== Metabolites matched by spectral library in co-cultures of type VI secretion-deficient Pseudomonas chlororaphis and matrix-deficient Bacillus subtilis ==

Both partners are mutants here. Pseudomonas chlororaphis PCL1606 lacks ImpA (TssA), so its type VI secretion system does not work. Bacillus subtilis NCIB3610 lacks its extracellular matrix (deletions of eps, tasA and bslA). The two were grown next to each other on LB agar for 24 to 96 hours, and compounds were named by matching fragmentation spectra to public libraries.

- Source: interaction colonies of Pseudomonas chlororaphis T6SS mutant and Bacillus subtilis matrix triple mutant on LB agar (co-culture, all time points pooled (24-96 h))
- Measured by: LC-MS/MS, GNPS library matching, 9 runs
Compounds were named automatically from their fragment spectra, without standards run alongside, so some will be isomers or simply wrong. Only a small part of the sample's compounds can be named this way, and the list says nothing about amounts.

metabolite,runs_found_in
2-n-Hexyl-5-n-propylresorcinol,9/9
C10:0 N-Acyl arginine,8/9
Cyclo(Trp-Pro),8/9
C10:0 N-Acyl tyrosine,7/9
Dihydroaeruginoic acid,7/9
Lumichrome,4/9
Tyr-C8:0,3/9

Compounds from the Pseudomonas partner are matched, the resorcinol and dihydroaeruginoic acid, along with cyclo(Trp-Pro). C10-acyl amino acids are also present.